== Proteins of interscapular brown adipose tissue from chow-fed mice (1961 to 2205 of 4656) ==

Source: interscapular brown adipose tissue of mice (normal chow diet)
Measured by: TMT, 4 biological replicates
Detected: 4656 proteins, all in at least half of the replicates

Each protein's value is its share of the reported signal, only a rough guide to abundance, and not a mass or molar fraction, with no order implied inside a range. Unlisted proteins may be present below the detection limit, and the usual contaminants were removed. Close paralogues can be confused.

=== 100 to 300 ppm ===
G3X9J4_MOUSE Protein 2310035C23Rik (2310035C23Rik); Phospholipid-transporting ATPase ABCA1 (Abca1); Monoacylglycerol lipase ABHD6 (Abhd6); Acyl-coenzyme A thioesterase 2, mitochondrial (Acot2); Actin, aortic smooth muscle (Acta2); Actin-like protein 6A (Actl6a); Alpha-actinin-3 (Actn3); N(4)-(beta-N-acetylglucosaminyl)-L-asparaginase (Aga); Aminoacyl tRNA synthase complex-interacting multifunctional protein 2 (Aimp2); Dolichyl-phosphate beta-glucosyltransferase (Alg5); Ankyrin repeat domain-containing protein 17 (Ankrd17); AP-1 complex subunit gamma-1 (Ap1g1); DNA repair nuclease/redox regulator APEX1 (Apex1); Aquaporin-1 (Aqp1); Serine/threonine-protein kinase A-Raf (Araf).
Rho GTPase-activating protein 18 (Arhgap18); F8VQN6_MOUSE Rho guanine nucleotide exchange factor 12 (Arhgef12); Actin-related protein 2/3 complex subunit 1B (Arpc1b); Activating signal cointegrator 1 complex subunit 3 (Ascc3); Autophagy-related protein 16-1 (Atg16l1); Sarcoplasmic/endoplasmic reticulum calcium ATPase 3 (Atp2a3); ATP synthase peripheral stalk subunit OSCP, mitochondrial (Atp5po); ATP synthase mitochondrial F1 complex assembly factor 1 (Atpaf1); Ataxin-2-like protein (Atxn2l); Transcription factor BTF3 (Btf3); Transcription factor BTF3 homolog 4 (Btf3l4); C2 domain-containing protein 2 (C2cd2); Calcyclin-binding protein (Cacybp); CD5 antigen-like (Cd5l); Parafibromin (Cdc73).
Cyclin-dependent kinase 16 (Cdk16); Cyclin-dependent kinase 6 (Cdk6); Cysteine dioxygenase type 1 (Cdo1); Protein CDV3 (Cdv3); Cell cycle exit and neuronal differentiation protein 1 (Cend1); Clusterin (Clu); Collagen alpha-1(IV) chain (Col4a1); Atypical kinase COQ8B, mitochondrial (Coq8b); Coronin-1A (Coro1a); Cytochrome c oxidase subunit 7A1, mitochondrial (Cox7a1); Copine-1 (Cpne1); Serine/threonine-protein phosphatase CPPED1 (Cpped1); Cysteine-rich protein 2 (Crip2); Adapter molecule crk (Crk); Cytochrome P450 2B9 (Cyp2b9).
Cytochrome P450 2E1 (Cyp2e1); Small ribosomal subunit protein mS29 (Dap3); Drebrin-like protein (Dbnl); m7GpppX diphosphatase (Dcps); Aromatic-L-amino-acid decarboxylase (Ddc); H/ACA ribonucleoprotein complex subunit DKC1 (Dkc1); DnaJ homolog subfamily B member 4 (Dnajb4); DnaJ homolog subfamily C member 28 (Dnajc28); Dermatopontin (Dpt); Developmentally-regulated GTP-binding protein 1 (Drg1); Enoyl-CoA delta isomerase 2 (Eci2); EF-hand domain-containing protein D1 (Efhd1); Elongation factor-like GTPase 1 (Efl1); Ephrin-B1 (Efnb1); Translation initiation factor eIF2B subunit beta (Eif2b2).
ELMO domain-containing protein 2 (Elmod2); Endoglin (Eng); Band 4.1-like protein 5 (Epb41l5); Protein 4.2 (Epb42); Epoxide hydrolase 1 (Ephx1); Endoplasmic reticulum metallopeptidase 1 (Ermp1); Tissue factor (F3); Coagulation factor V (F5); FAST kinase domain-containing protein 2, mitochondrial (Fastkd2); F-box/LRR-repeat protein 20 (Fbxl20); Adrenodoxin, mitochondrial (Fdx1); Flotillin-2 (Flot2); FAD-dependent oxidoreductase domain-containing protein 1 (Foxred1); RNA-binding protein FUS (Fus); Cyclin-G-associated kinase (Gak).
Lysosomal acid glucosylceramidase (Gba1); Gem-associated protein 5 (Gemin5); GDP-L-fucose synthase (Gfus); Glutaminase kidney isoform, mitochondrial (Gls); Nucleolar GTP-binding protein 2 (Gnl2); Dihydroxyacetone phosphate acyltransferase (Gnpat); Golgin subfamily A member 5 (Golga5); Aspartate aminotransferase, cytoplasmic (Got1); Protein GPR108 (Gpr108); COP9 signalosome complex subunit 1 (Gps1); GRIP1-associated protein 1 (Gripap1); Glutathione S-transferase Mu 4 (Gstm4); H-2 class I histocompatibility antigen, K-B alpha chain (H2-K1); Hematopoietic lineage cell-specific protein (Hcls1); HEAT repeat-containing protein 5B (Heatr5b).
Adenosine 5'-monophosphoramidase HINT3 (Hint3); Huntingtin-interacting protein 1-related protein (Hip1r); Hydroxymethylglutaryl-CoA synthase, cytoplasmic (Hmgcs1); Heterogeneous nuclear ribonucleoprotein A3 (Hnrnpa3); Non-homologous end joining factor IFFO1 (Iffo1); Interleukin enhancer-binding factor 2 (Ilf2); Inositol monophosphatase 2 (Impa2); Inositol polyphosphate 1-phosphatase (Inpp1); Intersectin-2 (Itsn2); Trans-L-3-hydroxyproline dehydratase (L3hypdh); Serine beta-lactamase-like protein LACTB, mitochondrial (Lactb); A2RTH5_MOUSE Leucine carboxyl methyltransferase 1 (Lcmt1); Leukemia inhibitory factor receptor (Lifr); Lysosomal acid lipase/cholesteryl ester hydrolase (Lipa); Lipoyl amidotransferase LIPT1, mitochondrial (Lipt1).
Endoplasmic reticulum junction formation protein lunapark (Lnpk); U6 snRNA-associated Sm-like protein LSm6 (Lsm6); E3 ubiquitin-protein ligase listerin (Ltn1); Alpha-mannosidase 2C1 (Man2c1); MAP7 domain-containing protein 1 (Map7d1); Microtubule-associated protein RP/EB family member 1 (Mapre1); Myoglobin (Mb); Acyl-coenzyme A thioesterase MBLAC2 (Mblac2); Methylmalonyl-CoA epimerase, mitochondrial (Mcee); Malignant T-cell-amplified sequence 1 (Mcts1); Mitochondrial calcium uniporter regulator 1 (Mcur1); Ribosome assembly protein METTL17, mitochondrial (Mettl17); Melanoma inhibitory activity protein 2 (Mia2); Calcium uptake protein 1, mitochondrial (Micu1); Molybdenum cofactor biosynthesis protein 1 (Mocs1).
Protein MON2 homolog (Mon2); Large ribosomal subunit protein uL3m (Mrpl3); Large ribosomal subunit protein mL38 (Mrpl38); Large ribosomal subunit protein mL63 (Mrpl57); Small ribosomal subunit protein mS22 (Mrps22); F7C846_MOUSE Metaxin-1 (Mtx1); Mitochondrial ubiquitin ligase activator of NFKB 1 (Mul1); Myomesin-1 (Myom1); Q14BI5_MOUSE Myomesin 2 (Myom2); N-alpha-acetyltransferase 16, NatA auxiliary subunit (Naa16); N-alpha-acetyltransferase 25, NatB auxiliary subunit (Naa25); N-acetylated-alpha-linked acidic dipeptidase 2 (Naalad2); NEDD8-activating enzyme E1 regulatory subunit (Nae1); Nicotinate phosphoribosyltransferase (Naprt); Nischarin (Nisch).
Glycylpeptide N-tetradecanoyltransferase 2 (Nmt2); NPC intracellular cholesterol transporter 2 (Npc2); Sterol-4-alpha-carboxylate 3-dehydrogenase, decarboxylating (Nsdhl); Nuclear pore complex protein Nup155 (Nup155); Nuclear pore membrane glycoprotein 210 (Nup210); Obscurin (Obscn); Oxidoreductase NAD-binding domain-containing protein 1 (Oxnad1); Mitochondrial import inner membrane translocase subunit TIM16 (Pam16); Protein mono-ADP-ribosyltransferase PARP3 (Parp3); Pterin-4-alpha-carbinolamine dehydratase 2 (Pcbd2); Protein disulfide-isomerase A5 (Pdia5); [Pyruvate dehydrogenase [acetyl-transferring]]-phosphatase 2, mitochondrial (Pdp2); Phosphatidylethanolamine-binding protein 1 (Pebp1); PGC-1 and ERR-induced regulator in muscle protein 1 (Perm1); Peroxisomal membrane protein PEX14 (Pex14).
Prefoldin subunit 1 (Pfdn1); Pleckstrin homology-like domain family B member 1 (Phldb1); Phosphoethanolamine/phosphocholine phosphatase (Phospho1); Membrane-associated phosphatidylinositol transfer protein 1 (Pitpnm1); G3X924_MOUSE Plasmalemma vesicle associated protein (Plvap); Phosphopantothenate--cysteine ligase (Ppcs); Liprin-beta-1 (Ppfibp1); Protein phosphatase 1 regulatory subunit 14A (Ppp1r14a); Serine/threonine-protein phosphatase 6 regulatory subunit 1 (Ppp6r1); Glucosidase 2 subunit beta (Prkcsh); Proteasome subunit beta type-3 (Psmb3); 26S proteasome non-ATPase regulatory subunit 5 (Psmd5); Prostaglandin E synthase 3 (Ptges3); Tyrosine-protein phosphatase non-receptor type 11 (Ptpn11); Tyrosine-protein phosphatase non-receptor type 9 (Ptpn9).
Receptor-type tyrosine-protein phosphatase delta (Ptprd); Parvalbumin alpha (Pvalb); Ras-related protein Rab-12 (Rab12); Rab GTPase-binding effector protein 1 (Rabep1); Ral GTPase-activating protein subunit alpha-2 (Ralgapa2); Ras-related protein Rap-1b (Rap1b); F2Z3U3_MOUSE Protein Raph1 (Raph1); RNA-binding protein 28 (Rbm28); Protein RCC2 (Rcc2); Retinol dehydrogenase 11 (Rdh11); Rho-related GTP-binding protein RhoG (Rhog); Rab-interacting lysosomal protein (Rilp); Large ribosomal subunit protein eL27 (Rpl27); Small ribosomal subunit protein uS19 (Rps15); Small ribosomal subunit protein eS21 (Rps21).
Ubiquitin-ribosomal protein eS31 fusion protein (Rps27a); Ribosomal protein S6 kinase alpha-5 (Rps6ka5); Ribonucleoside-diphosphate reductase subunit M2 B (Rrm2b); Saccharopine dehydrogenase-like oxidoreductase (Sccpdh); Secernin-2 (Scrn2); Protein SEC13 homolog (Sec13); Selenoprotein W (Selenow); Septin-4 (Septin4); Serine hydrolase-like protein (Serhl); Corticosteroid-binding globulin (Serpina6); Heparin cofactor 2 (Serpind1); Splicing factor 1 (Sf1); Beta-sarcoglycan (Sgcb); SH3 and PX domain-containing protein 2A (Sh3pxd2a); Shootin-1 (Shtn1).
E9Q0Y4_MOUSE Signal-induced proliferation-associated protein 1 (Sipa1); NAD-dependent protein deacetylase sirtuin-3 (Sirt3); Superkiller complex protein 8 (Skic8); S-phase kinase-associated protein 1 (Skp1); Mitochondrial glutamate carrier 1 (Slc25a22); Mitochondrial adenyl nucleotide antiporter SLC25A23 (Slc25a23); SWI/SNF-related matrix-associated actin-dependent regulator of chromatin subfamily E member 1 (Smarce1); Structural maintenance of chromosomes flexible hinge domain-containing protein 1 (Smchd1); U5 small nuclear ribonucleoprotein 40 kDa protein (Snrnp40); U1 small nuclear ribonucleoprotein 70 kDa (Snrnp70); Sepiapterin reductase (Spr); Serine/arginine-rich splicing factor 5 (Srsf5); Signal transducing adapter molecule 2 (Stam2); Serine/threonine-protein kinase 10 (Stk10); B2RQS1_MOUSE Striatin-3 (Strn3).
Syntaxin-2 (Stx2); Syntaxin-binding protein 1 (Stxbp1); Supervillin (Svil); Tapasin (Tapbp); TAR DNA-binding protein 43 (Tardbp); FAST kinase domain-containing protein 4 (Tbrg4); Transcription factor 4 (Tcf4); Tudor and KH domain-containing protein (Tdrkh); Tectonin beta-propeller repeat-containing protein 1 (Tecpr1); Teneurin-4 (Tenm4); Telomerase protein component 1 (Tep1); Acyl-coenzyme A thioesterase THEM4 (Them4); THUMP domain-containing protein 1 (Thumpd1); TIP41-like protein (Tiprl); Transmembrane emp24 domain-containing protein 10 (Tmed10).
Transportin-1 (Tnpo1); Trinucleotide repeat-containing gene 6B protein (Tnrc6b); TOM1-like protein 1 (Tom1l1); Torsin-1B (Tor1b); TP53-binding protein 1 (Tp53bp1); Trafficking regulator of GLUT4 1 (Trarg1); Cdc42-interacting protein 4 (Trip10); Tumor susceptibility gene 101 protein (Tsg101); Alpha-taxilin (Txlna); Splicing factor U2AF 35 kDa subunit (U2af1); Ubiquilin-1 (Ubqln1); Putative mitochondrial transporter UCP3 (Ucp3); Ubiquitin recognition factor in ER-associated degradation protein 1 (Ufd1); E3 UFM1-protein ligase 1 (Ufl1); Ubiquitin carboxyl-terminal hydrolase 8 (Usp8).
Vacuolar protein sorting-associated protein 53 homolog (Vps53); WD repeat-containing protein 11 (Wdr11); WD repeat-containing protein 7 (Wdr7); Zinc finger C2HC domain-containing protein 1A (Zc2hc1a); CAAX prenyl protease 1 homolog (Zmpste24).